Title: A0A480RHT1 – Complement C3, Sus scrofa

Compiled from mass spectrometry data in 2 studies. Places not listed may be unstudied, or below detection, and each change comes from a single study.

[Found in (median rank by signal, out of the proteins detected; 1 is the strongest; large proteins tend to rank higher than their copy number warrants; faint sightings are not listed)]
- small intestine submucosa: rank 23 of 1300 (1 study)
- vocal fold: rank 79 of 1600 (1 study)
- heart: rank 160 of 1400 (1 study)

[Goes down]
- decellularized extracellular matrix from pig vocal fold vs native vocal fold tissue of pig | decellularized vs native tissue | 6.7x (n=6)